## Protein content of human HPAC pancreatic adenocarcinoma cells [1-480 of 2401]

HPAC is an established human pancreatic adenocarcinoma cell line. It was grown in RPMI medium with fetal bovine serum, lysed in urea buffer, digested with trypsin and analysed by label-free mass spectrometry. This whole-cell lysate served as the protein-expression reference for a phosphotyrosine screen of pancreatic cancer lines that pointed to focal adhesion kinase as a drug target.

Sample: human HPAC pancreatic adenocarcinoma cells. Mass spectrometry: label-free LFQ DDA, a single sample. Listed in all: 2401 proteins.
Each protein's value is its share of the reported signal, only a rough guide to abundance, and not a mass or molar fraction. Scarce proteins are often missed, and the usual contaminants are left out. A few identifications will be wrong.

| rank | symbol | share (%) |
| --- | --- | --- |
| 1 | ACTB | 4 |
| 2 | KRT8 | 3 |
| 3 | MYH9 | 2.4 |
| 4 | GAPDH | 2 |
| 5 | FLNB | 2 |
| 6 | ANXA2/ANXA2P2 | 2 |
| 7 | PKM | 1.9 |
| 8 | KRT7 | 1.8 |
| 9 | KRT18 | 1.7 |
| 10 | ACTN4 | 1.4 |
| 11 | KRT19 | 1.4 |
| 12 | TUBB4B | 1.3 |
| 13 | HSP90AA1 | 1.3 |
| 14 | TUBA1B | 1.3 |
| 15 | HSPA8 | 1 |
| 16 | AHNAK | 1 |
| 17 | PLEC | 0.99 |
| 18 | PPIA | 0.99 |
| 19 | ENO1 | 0.98 |
| 20 | EEF1A1/EEF1A1P5 | 0.97 |
| 21 | LMNA | 0.67 |
| 22 | H2BC9/H2BC18/H2BC13/… | 0.59 |
| 23 | PRDX1 | 0.59 |
| 24 | FASN | 0.56 |
| 25 | CFL1 | 0.56 |
| 26 | TGM2 | 0.56 |
| 27 | TPI1 | 0.55 |
| 28 | EEF2 | 0.52 |
| 29 | ALDOA | 0.51 |
| 30 | EZR | 0.51 |
| 31 | FLNA | 0.51 |
| 32 | H2AC14/H2AC12/H2AJ/… | 0.5 |
| 33 | HSPD1 | 0.49 |
| 34 | ANXA1 | 0.48 |
| 35 | HSPA5 | 0.46 |
| 36 | HNRNPA2B1 | 0.44 |
| 37 | PFN1 | 0.43 |
| 38 | PGK1 | 0.43 |
| 39 | HSP90AB1 | 0.42 |
| 40 | YWHAZ | 0.41 |
| 41 | LDHA | 0.41 |
| 42 | CLTC | 0.4 |
| 43 | LGALS1 | 0.4 |
| 44 | TMSB4X | 0.39 |
| 45 | CSE1L | 0.39 |
| 46 | HNRNPA1/HNRNPA1L2 | 0.37 |
| 47 | CALM1 | 0.36 |
| 48 | NME2 | 0.36 |
| 49 | HNRNPK | 0.35 |
| 50 | PDIA3 | 0.35 |
| 51 | P4HB | 0.35 |
| 52 | HSP90B1 | 0.34 |
| 53 | TPM3 | 0.34 |
| 54 | TXN | 0.33 |
| 55 | S100A4 | 0.33 |
| 56 | H4C1 | 0.31 |
| 57 | MYL6 | 0.3 |
| 58 | ALDH1A3 | 0.29 |
| 59 | NCL | 0.29 |
| 60 | DYNC1H1 | 0.28 |
| 61 | CALR | 0.27 |
| 62 | NPM1 | 0.27 |
| 63 | EIF5A/EIF5AL1/EIF5A2 | 0.27 |
| 64 | TKT | 0.26 |
| 65 | HSPA9 | 0.25 |
| 66 | MYOF | 0.24 |
| 67 | EIF4A1 | 0.23 |
| 68 | HMGCS1 | 0.22 |
| 69 | PPA1 | 0.22 |
| 70 | ANXA3 | 0.22 |
| 71 | SPTBN1 | 0.22 |
| 72 | YWHAE | 0.21 |
| 73 | ATP5F1B | 0.21 |
| 74 | MYL12A/MYL12B | 0.21 |
| 75 | HNRNPU | 0.21 |
| 76 | RPL4 | 0.2 |
| 77 | SPTAN1 | 0.2 |
| 78 | MDH2 | 0.2 |
| 79 | PRDX6 | 0.2 |
| 80 | VCP | 0.19 |
| 81 | MSN | 0.19 |
| 82 | CLIC1 | 0.19 |
| 83 | PDIA4 | 0.19 |
| 84 | RPLP2 | 0.18 |
| 85 | CAP1 | 0.18 |
| 86 | EEF1G | 0.18 |
| 87 | HNRNPD | 0.18 |
| 88 | CTSD | 0.18 |
| 89 | XRCC6 | 0.18 |
| 90 | HSPA1A | 0.18 |
| 91 | GPI | 0.17 |
| 92 | HSPE1 | 0.17 |
| 93 | HNRNPC | 0.17 |
| 94 | HMGB1 | 0.17 |
| 95 | TUBB | 0.17 |
| 96 | YWHAB | 0.17 |
| 97 | EEF1D | 0.16 |
| 98 | TARS1 | 0.16 |
| 99 | CCT2 | 0.16 |
| 100 | S100A10 | 0.16 |
| 101 | RACK1 | 0.16 |
| 102 | TAGLN2 | 0.15 |
| 103 | PPIB | 0.15 |
| 104 | GSTP1 | 0.15 |
| 105 | GANAB | 0.15 |
| 106 | VCL | 0.15 |
| 107 | STIP1 | 0.15 |
| 108 | ATP5F1A | 0.15 |
| 109 | XRCC5 | 0.15 |
| 110 | PARK7 | 0.15 |
| 111 | CCT5 | 0.15 |
| 112 | RPL3 | 0.15 |
| 113 | SET | 0.15 |
| 114 | RPSA | 0.15 |
| 115 | ACTN1 | 0.14 |
| 116 | LMNB1 | 0.14 |
| 117 | IQGAP1 | 0.14 |
| 118 | RPS8 | 0.14 |
| 119 | RPS3 | 0.14 |
| 120 | LRPPRC | 0.14 |
| 121 | HNRNPM | 0.14 |
| 122 | PABPC1 | 0.14 |
| 123 | PGAM1 | 0.14 |
| 124 | HSPB1 | 0.14 |
| 125 | WDR1 | 0.14 |
| 126 | PCBP1 | 0.13 |
| 127 | YBX1 | 0.13 |
| 128 | RPL6 | 0.13 |
| 129 | RPS3A | 0.13 |
| 130 | DHX9 | 0.13 |
| 131 | DDX5 | 0.13 |
| 132 | HNRNPA3 | 0.13 |
| 133 | TUBB8 | 0.13 |
| 134 | TPM4 | 0.13 |
| 135 | S100A6 | 0.13 |
| 136 | RPL7A | 0.13 |
| 137 | DPYSL2 | 0.13 |
| 138 | KPNB1 | 0.13 |
| 139 | RAN | 0.13 |
| 140 | CCT8 | 0.13 |
| 141 | ATIC | 0.13 |
| 142 | PDLIM1 | 0.13 |
| 143 | SFN | 0.13 |
| 144 | CCT3 | 0.13 |
| 145 | PRKDC | 0.13 |
| 146 | RPS12 | 0.12 |
| 147 | RPL7 | 0.12 |
| 148 | RPL12 | 0.12 |
| 149 | MTHFD1 | 0.12 |
| 150 | HNRNPL | 0.12 |
| 151 | TCP1 | 0.12 |
| 152 | MIF | 0.12 |
| 153 | ARHGDIA | 0.12 |
| 154 | S100A11 | 0.11 |
| 155 | RPS4X | 0.11 |
| 156 | GDI2 | 0.11 |
| 157 | IMPDH2 | 0.11 |
| 158 | TMSB10 | 0.11 |
| 159 | PTGES3 | 0.11 |
| 160 | UBA1 | 0.11 |
| 161 | PA2G4 | 0.11 |
| 162 | RPL18 | 0.11 |
| 163 | PSME1 | 0.11 |
| 164 | AHCY | 0.1 |
| 165 | SLC25A5 | 0.1 |
| 166 | HNRNPH1 | 0.1 |
| 167 | EEF1B2 | 0.1 |
| 168 | RPL10A | 0.1 |
| 169 | DDX39B | 0.1 |
| 170 | PDIA6 | 0.1 |
| 171 | SFPQ | 0.1 |
| 172 | SERPINB5 | 0.1 |
| 173 | PTBP1 | 0.098 |
| 174 | RPL5 | 0.098 |
| 175 | CCT6A | 0.097 |
| 176 | PSAP | 0.097 |
| 177 | CCT4 | 0.096 |
| 178 | HNRNPF | 0.096 |
| 179 | FKBP4 | 0.095 |
| 180 | RPS27A/UBA52/UBB/… | 0.095 |
| 181 | ACTA1/ACTC1/ACTG2/… | 0.094 |
| 182 | NAP1L1 | 0.094 |
| 183 | CCT7 | 0.094 |
| 184 | PSMD2 | 0.093 |
| 185 | PGD | 0.093 |
| 186 | PCNA | 0.091 |
| 187 | SOD1 | 0.089 |
| 188 | VDAC1 | 0.089 |
| 189 | PHB1 | 0.089 |
| 190 | TUFM | 0.089 |
| 191 | RPLP0/RPLP0P6 | 0.089 |
| 192 | SYNCRIP | 0.088 |
| 193 | HSPA4 | 0.088 |
| 194 | ITGB4 | 0.088 |
| 195 | PYGB | 0.087 |
| 196 | CTTN | 0.087 |
| 197 | CTNNA1 | 0.086 |
| 198 | DPYSL3 | 0.086 |
| 199 | RPL13 | 0.086 |
| 200 | NPEPPS | 0.086 |
| 201 | YWHAQ | 0.085 |
| 202 | RPS9 | 0.085 |
| 203 | ARHGDIB | 0.085 |
| 204 | EPRS1 | 0.084 |
| 205 | STMN1 | 0.084 |
| 206 | PFKP | 0.084 |
| 207 | MDH1 | 0.084 |
| 208 | ACLY | 0.083 |
| 209 | CAPZB | 0.083 |
| 210 | ATP1A1 | 0.083 |
| 211 | TLN1 | 0.082 |
| 212 | FSCN1 | 0.082 |
| 213 | RPS18 | 0.078 |
| 214 | ACTR3 | 0.077 |
| 215 | RPL27 | 0.076 |
| 216 | PHB2 | 0.076 |
| 217 | RPS13 | 0.076 |
| 218 | PSMA1 | 0.075 |
| 219 | PRDX3 | 0.075 |
| 220 | ITGB1 | 0.075 |
| 221 | ILF3 | 0.075 |
| 222 | HINT1 | 0.074 |
| 223 | G6PD | 0.074 |
| 224 | RPL17 | 0.074 |
| 225 | MATR3 | 0.074 |
| 226 | SND1 | 0.073 |
| 227 | ANXA5 | 0.073 |
| 228 | EIF4G1 | 0.073 |
| 229 | GLUD1/GLUD2 | 0.073 |
| 230 | PCBP2 | 0.071 |
| 231 | RPL10 | 0.071 |
| 232 | RPL8 | 0.071 |
| 233 | AGR2 | 0.069 |
| 234 | HMGB2 | 0.069 |
| 235 | TUBB2B | 0.069 |
| 236 | PDCD6IP | 0.069 |
| 237 | RPS19 | 0.068 |
| 238 | CAPNS1 | 0.067 |
| 239 | CANX | 0.066 |
| 240 | SERPINH1 | 0.066 |
| 241 | RHOA | 0.066 |
| 242 | CACYBP | 0.066 |
| 243 | NONO | 0.065 |
| 244 | COTL1 | 0.065 |
| 245 | ITGA2 | 0.065 |
| 246 | TES | 0.064 |
| 247 | CTNND1 | 0.064 |
| 248 | RPL15 | 0.064 |
| 249 | IDH1 | 0.064 |
| 250 | EIF3A | 0.064 |
| 251 | RANBP1 | 0.064 |
| 252 | SERBP1 | 0.064 |
| 253 | PDLIM5 | 0.063 |
| 254 | G3BP1 | 0.063 |
| 255 | CAPZA1 | 0.063 |
| 256 | TACSTD2 | 0.062 |
| 257 | NSUN2 | 0.062 |
| 258 | NUMA1 | 0.062 |
| 259 | LTA4H | 0.062 |
| 260 | PAICS | 0.062 |
| 261 | TRIM28 | 0.061 |
| 262 | YWHAH | 0.061 |
| 263 | FABP5 | 0.061 |
| 264 | IPO5 | 0.06 |
| 265 | SEPTIN2 | 0.06 |
| 266 | SDHA | 0.06 |
| 267 | PPP1CA | 0.06 |
| 268 | NASP | 0.059 |
| 269 | H3C15/H3-4/H3-3A/… | 0.059 |
| 270 | RPS20 | 0.059 |
| 271 | ARF1/ARF3 | 0.059 |
| 272 | MARCKS | 0.059 |
| 273 | MYH14 | 0.059 |
| 274 | PRKCSH | 0.058 |
| 275 | PPP2R1A | 0.058 |
| 276 | VDAC2 | 0.058 |
| 277 | HADHA | 0.058 |
| 278 | RPS16 | 0.057 |
| 279 | ANP32A | 0.057 |
| 280 | HDGF | 0.056 |
| 281 | RPN1 | 0.056 |
| 282 | QARS1 | 0.056 |
| 283 | RPS14 | 0.056 |
| 284 | HSP90AB2P | 0.056 |
| 285 | SEPTIN9 | 0.055 |
| 286 | CAPN2 | 0.055 |
| 287 | GOT2 | 0.054 |
| 288 | TJP2 | 0.054 |
| 289 | UBE2N | 0.054 |
| 290 | CD59 | 0.054 |
| 291 | MYL1/MYL3 | 0.053 |
| 292 | ST13/ST13P4/ST13P5 | 0.053 |
| 293 | PRDX5 | 0.053 |
| 294 | PSMA7 | 0.053 |
| 295 | RAC1/RAC3 | 0.053 |
| 296 | FUBP1 | 0.052 |
| 297 | PSMA5 | 0.052 |
| 298 | TFRC | 0.052 |
| 299 | RBMX | 0.052 |
| 300 | EIF2S3/EIF2S3B | 0.052 |
| 301 | GSN | 0.052 |
| 302 | HNRNPA0 | 0.052 |
| 303 | TJP1 | 0.051 |
| 304 | PLIN3 | 0.051 |
| 305 | OLA1 | 0.051 |
| 306 | CNN2 | 0.051 |
| 307 | ACO2 | 0.051 |
| 308 | CAPN1 | 0.05 |
| 309 | ACTR2 | 0.05 |
| 310 | RPL23A | 0.05 |
| 311 | LGALS3BP | 0.05 |
| 312 | HYOU1 | 0.049 |
| 313 | RPS11 | 0.049 |
| 314 | RPL9 | 0.049 |
| 315 | DSP | 0.049 |
| 316 | RPL27A | 0.049 |
| 317 | NAMPT | 0.049 |
| 318 | CS | 0.049 |
| 319 | HSPH1 | 0.049 |
| 320 | POP1 | 0.049 |
| 321 | WARS1 | 0.049 |
| 322 | PTMA | 0.048 |
| 323 | PEBP1 | 0.048 |
| 324 | SHMT2 | 0.048 |
| 325 | RPS15A | 0.048 |
| 326 | RPS21 | 0.048 |
| 327 | PLAT | 0.048 |
| 328 | ANXA11 | 0.048 |
| 329 | PRMT1 | 0.047 |
| 330 | UBE2L3 | 0.047 |
| 331 | XPO1 | 0.047 |
| 332 | EIF3B | 0.047 |
| 333 | SSB | 0.047 |
| 334 | PSMB1 | 0.047 |
| 335 | GSTO1 | 0.047 |
| 336 | MCM4 | 0.047 |
| 337 | RPL11 | 0.047 |
| 338 | JPT1 | 0.047 |
| 339 | ILF2 | 0.046 |
| 340 | KHSRP | 0.046 |
| 341 | SNRPD2 | 0.046 |
| 342 | STAT1 | 0.046 |
| 343 | AHSA1 | 0.046 |
| 344 | RPLP1 | 0.046 |
| 345 | IMMT | 0.046 |
| 346 | FHL2 | 0.045 |
| 347 | PSMD11 | 0.045 |
| 348 | COPA | 0.045 |
| 349 | TXNDC5 | 0.045 |
| 350 | RPS25 | 0.045 |
| 351 | RPS2 | 0.045 |
| 352 | PSMD1 | 0.045 |
| 353 | SEPTIN7 | 0.045 |
| 354 | NUDC | 0.044 |
| 355 | SLC2A1 | 0.044 |
| 356 | RPL36 | 0.044 |
| 357 | MAP4 | 0.044 |
| 358 | RUVBL1 | 0.044 |
| 359 | RPS27 | 0.044 |
| 360 | PDLIM7 | 0.043 |
| 361 | AKR1B1 | 0.043 |
| 362 | TALDO1 | 0.043 |
| 363 | RPL32 | 0.043 |
| 364 | FDPS | 0.043 |
| 365 | NACA | 0.043 |
| 366 | IGFBP3 | 0.043 |
| 367 | FKBP3 | 0.042 |
| 368 | LGALS3 | 0.042 |
| 369 | PSMC2 | 0.042 |
| 370 | CAND1 | 0.042 |
| 371 | GNB1 | 0.042 |
| 372 | FUS | 0.042 |
| 373 | HNRNPAB | 0.042 |
| 374 | OCIAD2 | 0.042 |
| 375 | RPL30 | 0.042 |
| 376 | PSMC1 | 0.042 |
| 377 | DARS1 | 0.041 |
| 378 | RBBP7 | 0.041 |
| 379 | CTNNB1 | 0.041 |
| 380 | GART | 0.041 |
| 381 | MVP | 0.041 |
| 382 | KARS1 | 0.041 |
| 383 | RARS1 | 0.041 |
| 384 | UQCRC1 | 0.04 |
| 385 | CALU | 0.04 |
| 386 | PRDX2 | 0.04 |
| 387 | PSMA6 | 0.04 |
| 388 | EIF6 | 0.04 |
| 389 | HADHB | 0.04 |
| 390 | H2BC17/H2BC26/H2BC21/… | 0.039 |
| 391 | IARS1 | 0.039 |
| 392 | PSMC6 | 0.039 |
| 393 | ARPC1B | 0.039 |
| 394 | CDK1 | 0.039 |
| 395 | RCC2 | 0.039 |
| 396 | YARS1 | 0.039 |
| 397 | GFPT1 | 0.039 |
| 398 | PSME2 | 0.039 |
| 399 | KHDRBS1 | 0.039 |
| 400 | ACAD9 | 0.039 |
| 401 | TBCA | 0.039 |
| 402 | RAB7A | 0.038 |
| 403 | CAST | 0.038 |
| 404 | EIF2S1 | 0.038 |
| 405 | ARF4 | 0.038 |
| 406 | RPS7 | 0.038 |
| 407 | YWHAG | 0.038 |
| 408 | ADH5 | 0.038 |
| 409 | GLO1 | 0.038 |
| 410 | PLS3 | 0.038 |
| 411 | RNH1 | 0.038 |
| 412 | ZYX | 0.038 |
| 413 | SEPTIN11 | 0.037 |
| 414 | EIF4H | 0.037 |
| 415 | FKBP1A | 0.037 |
| 416 | GNAI2 | 0.037 |
| 417 | PHGDH | 0.037 |
| 418 | ARPC2 | 0.037 |
| 419 | EIF3C/EIF3CL | 0.037 |
| 420 | PEG10 | 0.037 |
| 421 | DDB1 | 0.037 |
| 422 | HMGA1 | 0.037 |
| 423 | SRSF1 | 0.036 |
| 424 | ISG15 | 0.036 |
| 425 | ERO1A | 0.036 |
| 426 | HNRNPR | 0.036 |
| 427 | GCN1 | 0.036 |
| 428 | JUP | 0.036 |
| 429 | SLC25A3 | 0.036 |
| 430 | MACROH2A1 | 0.036 |
| 431 | RPL31 | 0.036 |
| 432 | ALDH7A1 | 0.035 |
| 433 | ACADVL | 0.035 |
| 434 | KIF5B | 0.035 |
| 435 | CLTA | 0.035 |
| 436 | SUPT16H | 0.035 |
| 437 | PNP | 0.035 |
| 438 | COMT | 0.035 |
| 439 | PARP1 | 0.035 |
| 440 | RPL21 | 0.035 |
| 441 | EPCAM | 0.035 |
| 442 | GOT1 | 0.035 |
| 443 | RPL24 | 0.035 |
| 444 | THBS1 | 0.035 |
| 445 | DLD | 0.034 |
| 446 | RPL23 | 0.034 |
| 447 | SF3B2 | 0.034 |
| 448 | ACAT2 | 0.034 |
| 449 | ALCAM | 0.034 |
| 450 | APEX1 | 0.034 |
| 451 | CAD | 0.034 |
| 452 | STRAP | 0.034 |
| 453 | GARS1 | 0.034 |
| 454 | ESYT1 | 0.034 |
| 455 | DHX15 | 0.034 |
| 456 | PSAT1 | 0.034 |
| 457 | TUBA1C | 0.034 |
| 458 | EIF3I | 0.033 |
| 459 | PSMC3 | 0.033 |
| 460 | S100A13 | 0.033 |
| 461 | MCM2 | 0.033 |
| 462 | HNRNPUL1 | 0.033 |
| 463 | CAPZA2 | 0.033 |
| 464 | SARG | 0.033 |
| 465 | PAK2 | 0.033 |
| 466 | OTUB1 | 0.033 |
| 467 | HLA-A | 0.033 |
| 468 | DDX1 | 0.033 |
| 469 | RPS17 | 0.033 |
| 470 | HDLBP | 0.033 |
| 471 | LMAN1 | 0.032 |
| 472 | RPL38 | 0.032 |
| 473 | SF3B1 | 0.032 |
| 474 | DDX17 | 0.032 |
| 475 | NNT | 0.032 |
| 476 | AKR1C1 | 0.032 |
| 477 | DDX3X/DDX3Y | 0.032 |
| 478 | CSTB | 0.032 |
| 479 | RAD23B | 0.032 |
| 480 | RPL28 | 0.032 |

The simple-epithelial keratins KRT8, KRT7, KRT18 and KRT19 rank among the most abundant proteins, alongside actin, non-muscle myosin and glycolytic enzymes, which fits the ductal epithelial character of the line. Transglutaminase 2 and fatty acid synthase are also prominent.